# FAHD2A (Fumarylacetoacetate hydrolase domain containing 2A) in Gallus gallus

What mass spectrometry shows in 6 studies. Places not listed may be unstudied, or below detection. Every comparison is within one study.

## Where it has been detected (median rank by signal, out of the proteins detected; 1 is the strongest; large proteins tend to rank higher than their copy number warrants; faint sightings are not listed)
- liver | #720 of 5300 (1 study)
- midbrain | #1000 of 5800 (1 study)
- chondrogenic micromass culture | #1200 of 5900 (1 study)
- brain | #2600 of 6300 (1 study)
- DT40 cells | #2500 of 4100 (1 study)
- bursa of Fabricius (Gallus gallus with Reticuloendotheliosis virus) | #3200 of 5600 (1 study)

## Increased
- day 6 vs day 1 of chondrogenic culture — chondrogenic micromass cultures from chicken embryonic limb bud chondroprogenitor cells — 1.6-fold (n=3)